**Gpd2 – Glycerol-3-phosphate dehydrogenase, mitochondrial, Rattus norvegicus**

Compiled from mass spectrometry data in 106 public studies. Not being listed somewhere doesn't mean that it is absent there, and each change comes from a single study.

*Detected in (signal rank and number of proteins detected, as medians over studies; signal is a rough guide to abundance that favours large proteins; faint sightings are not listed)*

• INS-1 cells — no. 170 of 5000 (1 study)
• INS-1 832/13 cells — no. 160 of 3200 (1 study)
• INS-1E cells — no. 250 of 6300 (2 studies, 180 to 320)
• lateral septum — no. 250 of 3800 (1 study)
• spermatids — no. 280 of 4200 (1 study)
• NR8383 macrophages — no. 160 of 1300 (1 study)
• NR8383 cells — no. 290 of 3700 (2 studies, 140 to 430)
• oligodendrocyte precursor cells — no. 290 of 3400 (1 study)
• neurointermediate lobe of pituitary — no. 450 of 7400 (2 studies, 260 to 640)
• prostate — no. 410 of 3900 (1 study)
• spermatocytes — no. 440 of 4300 (1 study)
• RCS cells — no. 400 of 3400 (1 study)
• spinal dorsal horn — no. 290 of 1700 (1 study)
• hippocampus — no. 460 of 4200 (10 studies, middle half 400 to 650)
• R28 cells — no. 460 of 4200 (1 study)
• medial prefrontal cortex — no. 490 of 4500 (1 study)
• medial amygdala — no. 520 of 4500 (1 study)
• frontal cortex — no. 600 of 5800 (2 studies, 310 to 900)
• skeletal muscle — no. 410 of 2600 (2 studies, 310 to 510)
• Sertoli cells — no. 540 of 4400 (1 study)
• spinal cord — no. 620 of 5500 (4 studies, 26 to 1100)
• testis — no. 480 of 3000 (4 studies, 410 to 640)
• neocortex — no. 530 of 3300 (1 study)
• nucleus accumbens — no. 760 of 5900 (2 studies, 490 to 1000)
• muscle — no. 470 of 1400 (1 study)
• plantaris muscle — no. 420 of 1100 (1 study)
• biotube graft — no. 500 of 1600 (1 study)
• cortical neurons — no. 730 of 3300 (2 studies, 710 to 740)
• lung — no. 900 of 5100 (3 studies, 880 to 1200)
• brain — no. 760 of 3200 (9 studies, middle half 610 to 840)
• left ventricle — no. 1000 of 5400 (1 study)
• heart primordium — no. 1300 of 7200 (1 study)
• right ventricle — no. 1100 of 5300 (1 study)
• cochlea — no. 710 of 2000 (1 study)
• cardiomyocytes — no. 870 of 3000 (3 studies, 760 to 1500)
• blood — no. 590 of 1400 (1 study)
• tibialis anterior muscle — no. 410 of 640 (1 study)
• C6 cells — no. 520 of 1100 (2 studies, 370 to 680)
• heart — no. 1100 of 4100 (10 studies, middle half 1000 to 1700)
• submandibular gland — no. 1200 of 4700 (1 study)
• heart ventricle — no. 820 of 2100 (1 study)
• cultured neuronal cells — no. 1400 of 6300 (1 study)
• left atrium — no. 1400 of 5600 (1 study)
• cerebral cortex — no. 1200 of 3900 (1 study)
• right atrium — no. 1400 of 5700 (1 study)
• primitive heart tube — no. 1600 of 7100 (1 study)
• heart left ventricle — no. 1100 of 3300 (4 studies, 680 to 1800)
• cerebellar white matter — no. 1400 of 4900 (1 study)
• cerebellum molecular layer — no. 1500 of 5100 (1 study)
• trigeminal ganglion — no. 1500 of 4800 (1 study)
• kidney — no. 1600 of 5100 (5 studies, 1300 to 1900)
• PC12 cells — no. 1400 of 3600 (1 study)
• spleen — no. 1200 of 2600 (1 study)
• primary hepatocytes — no. 1200 of 2200 (1 study)
• liver — no. 1400 of 3300 (13 studies, middle half 1200 to 1800)
• glomerulus — no. 2100 of 6200 (1 study)
• colon — no. 1100 of 1800 (1 study)
• visual cortex — no. 1200 of 1900 (1 study)
• cardiomyocyte-neuron co-culture — no. 1400 of 2500 (1 study)
• ovary — no. 1500 of 2400 (1 study)
• thymus — no. 1900 of 3800 (1 study)
• cardiac fibroblasts — no. 1600 of 2800 (1 study)
• kidney tubules — no. 2500 of 5900 (1 study)
• astrocytes — no. 2000 of 3700 (1 study)
• atrial cardiomyocytes — no. 2300 of 4400 (1 study)
• bone marrow mesenchymal stromal cells — no. 3400 of 7300 (1 study)

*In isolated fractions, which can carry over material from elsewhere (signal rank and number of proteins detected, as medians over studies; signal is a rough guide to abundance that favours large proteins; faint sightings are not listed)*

• INS-1E cells, membranes — no. 140 of 9300 (1 study)
• frontal cortex, synaptosomes — no. 170 of 6700 (1 study)
• hippocampus, synaptosomes — no. 140 of 2100 (1 study)
• prefrontal cortex, synaptosomes — no. 150 of 1800 (1 study)
• cultured neurons, membranes — no. 190 of 2300 (1 study)
• L6 myoblasts, membranes — no. 330 of 6200 (1 study)
• hippocampus, synaptoneurosomes — no. 340 of 3800 (1 study)
• right ventricle, mitochondria — no. 360 of 2500 (1 study)
• INS-1E cells, nucleus — no. 800 of 9300 (1 study)
• spermatids, manchette — no. 350 of 1700 (1 study)
• striatum, membranes — no. 550 of 2400 (1 study)

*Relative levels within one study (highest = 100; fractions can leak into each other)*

• skeletal muscle 100, testis 62, brain 37, lung 20, down to kidney 8
• skeletal muscle 100, testis 96, lung 33, kidney 21
• fractions of INS-1E cells: membranes 100, whole 39, nucleus 23, cytoplasm 1

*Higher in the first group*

• angiotumoroid (tumor cells plus microvascular fragments) vs microvascular fragment spheroid, in angiotumoroids of primary rat breast tumor cells co-cultured with adipose-derived microvascular fragments in low-attachment culture vs spheroids of rat adipose-derived microvascular fragments grown in low-attachment culture: 1.8x (n=4)
• ZSF1 obese HFpEF vs WKY control, in liver of rats: 1.8x (n=5)
• Fbxw7 siRNA knockdown vs non-targeting control siRNA, in rat primary oligodendrocyte precursor cells differentiated into oligodendrocytes in culture for 72 h after siRNA electroporation: 1.3x (n=5)

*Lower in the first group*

• high-dose disulfiram vs control diet, in liver of adult male Sprague-Dawley rats fed a standard diet: 1.6x (n=8)

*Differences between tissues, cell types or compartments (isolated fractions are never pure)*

• brain vs liver, in Rattus norvegicus: 1.9x higher (n=3)
• C6 glioma cells vs astrocytes, in Rattus norvegicus: quantified only in C6 glioma (n=11)
• defect callus with scaffold vs contralateral bone, diabetic rats, 21 days, in femoral bone tissue of rats: 1.5x lower (n=4)
• cytoplasm vs total lysate, in Rattus norvegicus INS-1E cells: 63x lower (n=3)
• membrane fraction vs total lysate, in Rattus norvegicus INS-1E cells: 2x higher (n=3)
• nucleus vs total lysate, in Rattus norvegicus INS-1E cells: 1.8x lower (n=3)
• kidney vs lung, in Rattus norvegicus: 2.3x lower (n=8, technical repeats)
• left atrium vs left ventricle, in heart tissue of rats: 1.7x lower (n=3)
• liver vs brain, in Rattus norvegicus: 2.8x lower (n=8, technical repeats)
• skeletal muscle vs liver, both fresh frozen, in Rattus norvegicus: 4.7x higher (n=4)
• skeletal muscle vs heart, in Rattus norvegicus: 9x higher (n=8, technical repeats)
• leg muscle vs kidney, in Rattus norvegicus: 5.3x higher (n=4)
• testis vs liver, both fresh frozen, in Rattus norvegicus: 8.1x higher (n=4)
• testis vs kidney, in Rattus norvegicus: 4.7x higher (n=4)
• testis vs liver, in Rattus norvegicus: 2.9x higher (n=3)